## Plasma membrane-enriched proteome of the human neuroblastoma xenograft COG-N-440x grown in mice [1-239 of 3346]

COG-N-440x is a patient-derived neuroblastoma xenograft propagated in immunodeficient mice. A plasma membrane-enriched fraction was prepared from the tumour tissue by sucrose-gradient ultracentrifugation and analysed by label-free mass spectrometry to survey surface proteins for immunotherapy targeting.

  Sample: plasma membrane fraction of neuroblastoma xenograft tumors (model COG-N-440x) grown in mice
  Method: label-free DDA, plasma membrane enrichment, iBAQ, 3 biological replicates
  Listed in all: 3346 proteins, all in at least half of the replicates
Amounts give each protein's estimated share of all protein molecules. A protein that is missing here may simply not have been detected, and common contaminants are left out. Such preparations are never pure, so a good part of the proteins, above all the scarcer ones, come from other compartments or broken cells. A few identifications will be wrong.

| rank | gene | name | share (%) | found in |
| --- | --- | --- | --- | --- |
| 1 | H4C1 | Histone H4 | 4.6 | 3/3 |
| 2 | ACTG1 | Actin, cytoplasmic 2 | 3.5 | 3/3 |
| 3 | H2AC20/H2AC18 | Histone H2A type 2-C | 3.2 | 3/3 |
| 4 | H3C15 | Histone H3.2 | 2.8 | 3/3 |
| 5 | TUBA1B | Tubulin alpha-1B chain | 2.4 | 3/3 |
| 6 | H3C1/H3-4/H3-5 | Histone H3.1 | 2.1 | 3/3 |
| 7 | TUBB4B | Tubulin beta-4B chain | 1.8 | 3/3 |
| 8 | H2BC21/H2BC3/H2BC17/… | Histone H2B type 2-E | 1.7 | 3/3 |
| 9 | BASP1 | Brain acid soluble protein 1 | 1.2 | 3/3 |
| 10 | H2AZ2/H2AZ1 | Histone H2A.V | 0.96 | 3/3 |
| 11 | GAPDH | Glyceraldehyde-3-phosphate dehydrogenase | 0.89 | 3/3 |
| 12 | CFL1 | Cofilin-1 | 0.87 | 3/3 |
| 13 | EEF1A1/EEF1A1P5 | Elongation factor 1-alpha 1 | 0.73 | 3/3 |
| 14 | GNB2 | Guanine nucleotide-binding protein G(I)/G(S)/G(T) subunit beta-2 | 0.73 | 3/3 |
| 15 | PTMA | Prothymosin alpha | 0.71 | 3/3 |
| 16 | NCAM1 | Neural cell adhesion molecule 1 | 0.7 | 3/3 |
| 17 | YWHAE | 14-3-3 protein epsilon | 0.7 | 3/3 |
| 18 | PPIA | Peptidyl-prolyl cis-trans isomerase A | 0.65 | 3/3 |
| 19 | HSP90AA1 | Heat shock protein HSP 90-alpha | 0.65 | 3/3 |
| 20 | GNB1 | Guanine nucleotide-binding protein G(I)/G(S)/G(T) subunit beta-1 | 0.64 | 3/3 |
| 21 | NME1 | Nucleoside diphosphate kinase A | 0.49 | 3/3 |
| 22 | TUBB | Tubulin beta chain | 0.48 | 3/3 |
| 23 | PRDX2 | Peroxiredoxin-2 | 0.48 | 3/3 |
| 24 | ATP5F1B | ATP synthase F(1) complex subunit beta, mitochondrial | 0.47 | 3/3 |
| 25 | YWHAZ | 14-3-3 protein zeta/delta | 0.46 | 3/3 |
| 26 | PDIA3 | Protein disulfide-isomerase A3 | 0.46 | 3/3 |
| 27 | GNG4 | Guanine nucleotide-binding protein G(I)/G(S)/G(O) subunit gamma-4 | 0.45 | 3/3 |
| 28 | GNAO1 | Guanine nucleotide-binding protein G(o) subunit alpha | 0.45 | 3/3 |
| 29 | HSP90B1 | Endoplasmin | 0.44 | 3/3 |
| 30 | CALM3/CALM2/CALM1 | Calmodulin-3 | 0.42 | 3/3 |
| 31 | UCHL1 | Ubiquitin carboxyl-terminal hydrolase isozyme L1 | 0.4 | 3/3 |
| 32 | H1-2 | Histone H1.2 | 0.4 | 3/3 |
| 33 | RPLP1 | Large ribosomal subunit protein P1 | 0.39 | 3/3 |
| 34 | H2BC14/H2BC15/H2BC9/… | Histone H2B type 1-M | 0.39 | 3/3 |
| 35 | BSG | Basigin | 0.39 | 3/3 |
| 36 | MARCKSL1 | MARCKS-related protein | 0.37 | 3/3 |
| 37 | ACTBL2 | Beta-actin-like protein 2 | 0.36 | 2/3 |
| 38 | H2AX/H2AC1 | Histone H2AX | 0.36 | 3/3 |
| 39 | CKB | Creatine kinase B-type | 0.36 | 3/3 |
| 40 | HSPA5 | Endoplasmic reticulum chaperone BiP | 0.35 | 3/3 |
| 41 | LDHA | L-lactate dehydrogenase A chain | 0.35 | 3/3 |
| 42 | THY1 | Thy-1 membrane glycoprotein | 0.34 | 3/3 |
| 43 | HSP90AB1 | Heat shock protein HSP 90-beta | 0.33 | 3/3 |
| 44 | CANX | Calnexin | 0.33 | 3/3 |
| 45 | MARCKS | Myristoylated alanine-rich C-kinase substrate | 0.32 | 3/3 |
| 46 | CD81 | CD81 antigen | 0.32 | 3/3 |
| 47 | ALDOA | Fructose-bisphosphate aldolase A | 0.31 | 3/3 |
| 48 | ATP1A3 | Sodium/potassium-transporting ATPase subunit alpha-3 | 0.31 | 3/3 |
| 49 | HSPA8 | Heat shock cognate 71 kDa protein | 0.3 | 3/3 |
| 50 | ATP5F1A | ATP synthase F(1) complex subunit alpha, mitochondrial | 0.3 | 3/3 |
| 51 | PKM | Pyruvate kinase PKM | 0.3 | 3/3 |
| 52 | SET | Protein SET | 0.3 | 3/3 |
| 53 | RAB7A | Ras-related protein Rab-7a | 0.3 | 3/3 |
| 54 | PRDX1 | Peroxiredoxin-1 | 0.29 | 3/3 |
| 55 | GAP43 | Neuromodulin | 0.29 | 3/3 |
| 56 | RPN2 | Dolichyl-diphosphooligosaccharide--protein glycosyltransferase subunit 2 | 0.28 | 3/3 |
| 57 | DDX1 | ATP-dependent RNA helicase DDX1 | 0.28 | 3/3 |
| 58 | RPLP2 | Large ribosomal subunit protein P2 | 0.27 | 3/3 |
| 59 | RHOA | Transforming protein RhoA | 0.27 | 3/3 |
| 60 | TUBB2B | Tubulin beta-2B chain | 0.27 | 3/3 |
| 61 | DPYSL2 | Dihydropyrimidinase-related protein 2 | 0.26 | 3/3 |
| 62 | YWHAG | 14-3-3 protein gamma | 0.26 | 3/3 |
| 63 | ATP1A1 | Sodium/potassium-transporting ATPase subunit alpha-1 | 0.25 | 3/3 |
| 64 | RPL12 | Large ribosomal subunit protein uL11 | 0.24 | 3/3 |
| 65 | YWHAQ | 14-3-3 protein theta | 0.24 | 3/3 |
| 66 | ARL8B | ADP-ribosylation factor-like protein 8B | 0.23 | 3/3 |
| 67 | RAP1A | Ras-related protein Rap-1A | 0.22 | 3/3 |
| 68 | LDHB | L-lactate dehydrogenase B chain | 0.21 | 3/3 |
| 69 | PDIA6 | Protein disulfide-isomerase A6 | 0.21 | 3/3 |
| 70 | P4HB | Protein disulfide-isomerase | 0.21 | 3/3 |
| 71 | SCAMP1 | Secretory carrier-associated membrane protein 1 | 0.21 | 3/3 |
| 72 | STMN1 | Stathmin | 0.21 | 3/3 |
| 73 | ACTC1 | Actin, alpha cardiac muscle 1 | 0.2 | 3/3 |
| 74 | RPN1 | Dolichyl-diphosphooligosaccharide--protein glycosyltransferase subunit 1 | 0.2 | 3/3 |
| 75 | RAB5C | Ras-related protein Rab-5C | 0.2 | 3/3 |
| 76 | CYB5R3 | NADH-cytochrome b5 reductase 3 | 0.2 | 3/3 |
| 77 | RAC1 | Ras-related C3 botulinum toxin substrate 1 | 0.2 | 3/3 |
| 78 | ARHGDIA | Rho GDP-dissociation inhibitor 1 | 0.19 | 3/3 |
| 79 | ENO1 | Alpha-enolase | 0.19 | 3/3 |
| 80 | FLOT2 | Flotillin-2 | 0.19 | 3/3 |
| 81 | SLC16A1 | Monocarboxylate transporter 1 | 0.19 | 3/3 |
| 82 | ARL6IP1 | ADP-ribosylation factor-like protein 6-interacting protein 1 | 0.19 | 3/3 |
| 83 | PHB1 | Prohibitin 1 | 0.19 | 3/3 |
| 84 | CNTFR | Ciliary neurotrophic factor receptor subunit alpha | 0.19 | 3/3 |
| 85 | LSAMP | Limbic system-associated membrane protein | 0.18 | 3/3 |
| 86 | PGAM1 | Phosphoglycerate mutase 1 | 0.18 | 3/3 |
| 87 | ATP6V1G1 | V-type proton ATPase subunit G 1 | 0.18 | 3/3 |
| 88 | CALU | Calumenin | 0.18 | 3/3 |
| 89 | EIF5A/EIF5AL1 | Eukaryotic translation initiation factor 5A-1 | 0.18 | 3/3 |
| 90 | FLOT1 | Flotillin-1 | 0.17 | 3/3 |
| 91 | GNAI2 | Guanine nucleotide-binding protein G(i) subunit alpha-2 | 0.17 | 3/3 |
| 92 | ATP1B3 | Sodium/potassium-transporting ATPase subunit beta-3 | 0.17 | 3/3 |
| 93 | EEF2 | Elongation factor 2 | 0.17 | 3/3 |
| 94 | HSD17B12 | Very-long-chain 3-oxoacyl-CoA reductase | 0.17 | 3/3 |
| 95 | GANAB | Neutral alpha-glucosidase AB | 0.17 | 3/3 |
| 96 | SUMO2/SUMO4 | Small ubiquitin-related modifier 2 | 0.16 | 3/3 |
| 97 | STX12 | Syntaxin-12 | 0.16 | 3/3 |
| 98 | LRRC59 | Leucine-rich repeat-containing protein 59 | 0.16 | 3/3 |
| 99 | VGF | Neurosecretory protein VGF | 0.16 | 3/3 |
| 100 | RAB1A | Ras-related protein Rab-1A | 0.15 | 3/3 |
| 101 | PFN1 | Profilin-1 | 0.15 | 3/3 |
| 102 | RPLP0/RPLP0P6 | Large ribosomal subunit protein uL10 | 0.15 | 3/3 |
| 103 | H1-5 | Histone H1.5 | 0.15 | 3/3 |
| 104 | RPS13 | Small ribosomal subunit protein uS15 | 0.15 | 3/3 |
| 105 | HMGB1/HMGB1P1 | High mobility group protein B1 | 0.15 | 3/3 |
| 106 | HRAS | GTPase HRas | 0.14 | 3/3 |
| 107 | VAMP3 | Vesicle-associated membrane protein 3 | 0.14 | 3/3 |
| 108 | RCN1 | Reticulocalbin-1 | 0.14 | 3/3 |
| 109 | RAB11B | Ras-related protein Rab-11B | 0.14 | 3/3 |
| 110 | HINT1 | Adenosine 5'-monophosphoramidase HINT1 | 0.14 | 3/3 |
| 111 | RPS27A | Ubiquitin-ribosomal protein eS31 fusion protein | 0.14 | 3/3 |
| 112 | RPL7A | Large ribosomal subunit protein eL8 | 0.13 | 3/3 |
| 113 | EEF1A2 | Elongation factor 1-alpha 2 | 0.13 | 3/3 |
| 114 | GNAI3 | Guanine nucleotide-binding protein G(i) subunit alpha-3 | 0.13 | 3/3 |
| 115 | VCP | Transitional endoplasmic reticulum ATPase | 0.13 | 3/3 |
| 116 | RAN | GTP-binding nuclear protein Ran | 0.13 | 3/3 |
| 117 | YWHAB | 14-3-3 protein beta/alpha | 0.13 | 3/3 |
| 118 | CNTN1 | Contactin-1 | 0.13 | 3/3 |
| 119 | TUBB3 | Tubulin beta-3 chain | 0.13 | 3/3 |
| 120 | ATP6V1B2 | V-type proton ATPase subunit B, brain isoform | 0.13 | 3/3 |
| 121 | NDUFA5 | NADH dehydrogenase [ubiquinone] 1 alpha subcomplex subunit 5 | 0.13 | 3/3 |
| 122 | RPL35 | Large ribosomal subunit protein uL29 | 0.13 | 3/3 |
| 123 | ARL6IP5 | PRA1 family protein 3 | 0.13 | 3/3 |
| 124 | PEBP1 | Phosphatidylethanolamine-binding protein 1 | 0.13 | 3/3 |
| 125 | CTNNA2 | Catenin alpha-2 | 0.13 | 3/3 |
| 126 | GFRA2 | GDNF family receptor alpha-2 | 0.13 | 3/3 |
| 127 | CYB5B | Cytochrome b5 type B | 0.12 | 3/3 |
| 128 | TMSB4X | Thymosin beta-4 | 0.12 | 3/3 |
| 129 | FXYD6 | FXYD domain-containing ion transport regulator 6 | 0.12 | 3/3 |
| 130 | GNG10 | Guanine nucleotide-binding protein G(I)/G(S)/G(O) subunit gamma-10 | 0.12 | 3/3 |
| 131 | NPM1 | Nucleophosmin | 0.12 | 3/3 |
| 132 | CTNNB1 | Catenin beta-1 | 0.12 | 3/3 |
| 133 | CCT2 | T-complex protein 1 subunit beta | 0.12 | 3/3 |
| 134 | RAB2A | Ras-related protein Rab-2A | 0.12 | 3/3 |
| 135 | ARF4 | ADP-ribosylation factor 4 | 0.12 | 3/3 |
| 136 | STX7 | Syntaxin-7 | 0.12 | 3/3 |
| 137 | VAPA | Vesicle-associated membrane protein-associated protein A | 0.12 | 3/3 |
| 138 | TUBB8 | Tubulin beta-8 chain | 0.12 | 3/3 |
| 139 | ATP2A2 | Sarcoplasmic/endoplasmic reticulum calcium ATPase 2 | 0.12 | 3/3 |
| 140 | CD200 | OX-2 membrane glycoprotein | 0.12 | 3/3 |
| 141 | DDOST | Dolichyl-diphosphooligosaccharide--protein glycosyltransferase 48 kDa subunit | 0.11 | 3/3 |
| 142 | NAP1L1 | Nucleosome assembly protein 1-like 1 | 0.11 | 3/3 |
| 143 | CALR | Calreticulin | 0.11 | 3/3 |
| 144 | EEF1B2 | Elongation factor 1-beta | 0.11 | 3/3 |
| 145 | PODXL2 | Podocalyxin-like protein 2 | 0.11 | 3/3 |
| 146 | RPL9 | Large ribosomal subunit protein uL6 | 0.11 | 3/3 |
| 147 | RPL6 | Large ribosomal subunit protein eL6 | 0.11 | 3/3 |
| 148 | ANK1 | Ankyrin-1 | 0.11 | 3/3 |
| 149 | CLTC | Clathrin heavy chain 1 | 0.11 | 3/3 |
| 150 | VDAC2 | Non-selective voltage-gated ion channel VDAC2 | 0.11 | 3/3 |
| 151 | VAMP2 | Vesicle-associated membrane protein 2 | 0.11 | 3/3 |
| 152 | FSCN1 | Fascin | 0.11 | 3/3 |
| 153 | DNAJC5 | DnaJ homolog subfamily C member 5 | 0.11 | 3/3 |
| 154 | ANP32A | Acidic leucine-rich nuclear phosphoprotein 32 family member A | 0.11 | 3/3 |
| 155 | MYL12B | Myosin regulatory light chain 12B | 0.11 | 3/3 |
| 156 | ATP6V1A | V-type proton ATPase catalytic subunit A | 0.11 | 3/3 |
| 157 | PRKCSH | Glucosidase 2 subunit beta | 0.11 | 3/3 |
| 158 | RCN2 | Reticulocalbin-2 | 0.11 | 3/3 |
| 159 | CCT5 | T-complex protein 1 subunit epsilon | 0.11 | 3/3 |
| 160 | RANBP1 | Ran-specific GTPase-activating protein | 0.11 | 3/3 |
| 161 | PAICS | Bifunctional phosphoribosylaminoimidazole carboxylase/phosphoribosylaminoimidazole succinocarboxamide synthetase | 0.11 | 3/3 |
| 162 | RPL18 | Large ribosomal subunit protein eL18 | 0.11 | 3/3 |
| 163 | STXBP1 | Syntaxin-binding protein 1 | 0.11 | 3/3 |
| 164 | VDAC1 | Non-selective voltage-gated ion channel VDAC1 | 0.11 | 3/3 |
| 165 | HSPD1 | 60 kDa heat shock protein, mitochondrial | 0.11 | 3/3 |
| 166 | FABP5 | Fatty acid-binding protein 5 | 0.11 | 3/3 |
| 167 | NME2 | Nucleoside diphosphate kinase B | 0.11 | 3/3 |
| 168 | SDCBP | Syntenin-1 | 0.11 | 3/3 |
| 169 | CTNND1 | Catenin delta-1 | 0.1 | 3/3 |
| 170 | UQCRC2 | Cytochrome b-c1 complex subunit 2, mitochondrial | 0.1 | 3/3 |
| 171 | RPS7 | Small ribosomal subunit protein eS7 | 0.1 | 3/3 |
| 172 | RPL10A | Large ribosomal subunit protein uL1 | 0.1 | 3/3 |
| 173 | GDI2 | Rab GDP dissociation inhibitor beta | 0.1 | 3/3 |
| 174 | SRP14 | Signal recognition particle 14 kDa protein | 0.1 | 3/3 |
| 175 | GNAQ | Guanine nucleotide-binding protein G(q) subunit alpha | 0.098 | 3/3 |
| 176 | GNG2 | Guanine nucleotide-binding protein G(I)/G(S)/G(O) subunit gamma-2 | 0.098 | 3/3 |
| 177 | TMED2 | Transmembrane emp24 domain-containing protein 2 | 0.096 | 3/3 |
| 178 | RPL17 | Large ribosomal subunit protein uL22 | 0.095 | 3/3 |
| 179 | XRCC5 | X-ray repair cross-complementing protein 5 | 0.094 | 3/3 |
| 180 | YWHAH | 14-3-3 protein eta | 0.093 | 3/3 |
| 181 | SLC7A5 | Large neutral amino acids transporter small subunit 1 | 0.093 | 3/3 |
| 182 | FASN | Fatty acid synthase | 0.093 | 3/3 |
| 183 | CCT6A | T-complex protein 1 subunit zeta | 0.093 | 3/3 |
| 184 | C1QBP | Complement component 1 Q subcomponent-binding protein, mitochondrial | 0.093 | 3/3 |
| 185 | RAP1B/RAP1BL | Ras-related protein Rap-1b | 0.092 | 3/3 |
| 186 | SCARB2 | Lysosome membrane protein 2 | 0.091 | 3/3 |
| 187 | TCP1 | T-complex protein 1 subunit alpha | 0.091 | 3/3 |
| 188 | RAB35 | Ras-related protein Rab-35 | 0.091 | 3/3 |
| 189 | CHGA | Chromogranin-A | 0.091 | 3/3 |
| 190 | ATP5PF | ATP synthase peripheral stalk subunit F6, mitochondrial | 0.09 | 3/3 |
| 191 | GNB4 | Guanine nucleotide-binding protein subunit beta-4 | 0.09 | 3/3 |
| 192 | ATP5PD | ATP synthase peripheral stalk subunit d, mitochondrial | 0.09 | 3/3 |
| 193 | GNG12 | Guanine nucleotide-binding protein G(I)/G(S)/G(O) subunit gamma-12 | 0.089 | 3/3 |
| 194 | SLC2A1 | Solute carrier family 2, facilitated glucose transporter member 1 | 0.088 | 3/3 |
| 195 | CYCS | Cytochrome c | 0.087 | 3/3 |
| 196 | FIS1 | Mitochondrial fission 1 protein | 0.087 | 3/3 |
| 197 | MYH10 | Myosin-10 | 0.087 | 3/3 |
| 198 | TMEM97 | Sigma intracellular receptor 2 | 0.087 | 3/3 |
| 199 | RPL23 | Large ribosomal subunit protein uL14 | 0.086 | 3/3 |
| 200 | NCL | Nucleolin | 0.086 | 3/3 |
| 201 | S100A11 | Protein S100-A11 | 0.086 | 3/3 |
| 202 | ATP2B1 | Plasma membrane calcium-transporting ATPase 1 | 0.085 | 3/3 |
| 203 | VAPB | Vesicle-associated membrane protein-associated protein B/C | 0.085 | 3/3 |
| 204 | PHGDH | D-3-phosphoglycerate dehydrogenase | 0.085 | 3/3 |
| 205 | CISD2 | CDGSH iron-sulfur domain-containing protein 2 | 0.085 | 3/3 |
| 206 | COX7A2 | Cytochrome c oxidase subunit 7A2, mitochondrial | 0.084 | 3/3 |
| 207 | MANF | Mesencephalic astrocyte-derived neurotrophic factor | 0.084 | 3/3 |
| 208 | CTNNA1 | Catenin alpha-1 | 0.084 | 3/3 |
| 209 | SPCS1 | Signal peptidase complex subunit 1 | 0.084 | 3/3 |
| 210 | GSTP1 | Glutathione S-transferase P | 0.083 | 3/3 |
| 211 | RPL7 | Large ribosomal subunit protein uL30 | 0.083 | 3/3 |
| 212 | PHB2 | Prohibitin-2 | 0.082 | 3/3 |
| 213 | TMEM63B | Mechanosensitive cation channel TMEM63B | 0.082 | 3/3 |
| 214 | RPS14 | Small ribosomal subunit protein uS11 | 0.082 | 3/3 |
| 215 | RPS8 | Small ribosomal subunit protein eS8 | 0.081 | 3/3 |
| 216 | ATP6V1E1 | V-type proton ATPase subunit E 1 | 0.08 | 3/3 |
| 217 | XRCC6 | X-ray repair cross-complementing protein 6 | 0.08 | 3/3 |
| 218 | TXN | Thioredoxin | 0.08 | 3/3 |
| 219 | PPIB | Peptidyl-prolyl cis-trans isomerase B | 0.08 | 3/3 |
| 220 | RAB14 | Ras-related protein Rab-14 | 0.08 | 3/3 |
| 221 | CDC42 | Cell division control protein 42 homolog | 0.08 | 3/3 |
| 222 | CHGB | Secretogranin-1 | 0.079 | 3/3 |
| 223 | LAMTOR1 | Ragulator complex protein LAMTOR1 | 0.078 | 3/3 |
| 224 | MYL6 | Myosin light polypeptide 6 | 0.078 | 3/3 |
| 225 | RPL4 | Large ribosomal subunit protein uL4 | 0.077 | 3/3 |
| 226 | LAMTOR5 | Ragulator complex protein LAMTOR5 | 0.077 | 3/3 |
| 227 | SCAMP3 | Secretory carrier-associated membrane protein 3 | 0.077 | 3/3 |
| 228 | RPL30 | Large ribosomal subunit protein eL30 | 0.076 | 3/3 |
| 229 | HNRNPK | Heterogeneous nuclear ribonucleoprotein K | 0.076 | 3/3 |
| 230 | SLC25A6 | ADP/ATP translocase 3 | 0.076 | 3/3 |
| 231 | PPA1 | Inorganic pyrophosphatase | 0.076 | 3/3 |
| 232 | TAGLN2 | Transgelin-2 | 0.076 | 3/3 |
| 233 | SSR4 | Translocon-associated protein subunit delta | 0.075 | 3/3 |
| 234 | ATP5ME | ATP synthase F(0) complex subunit e, mitochondrial | 0.075 | 3/3 |
| 235 | SLC1A5 | Neutral amino acid transporter B(0) | 0.075 | 3/3 |
| 236 | HYOU1 | Hypoxia up-regulated protein 1 | 0.075 | 3/3 |
| 237 | RHOG | Rho-related GTP-binding protein RhoG | 0.074 | 3/3 |
| 238 | EIF4A1 | Eukaryotic initiation factor 4A-I | 0.074 | 3/3 |
| 239 | PRDX6 | Peroxiredoxin-6 | 0.074 | 3/3 |

Core and linker histones are especially prominent, indicating substantial carry-over of nuclear material into this membrane fraction. Among neuronal proteins, BASP1, NCAM1, UCHL1, Thy-1 and the Na+/K+-ATPase alpha-3 subunit rank high. Mouse host tissue and blood are part of the sample.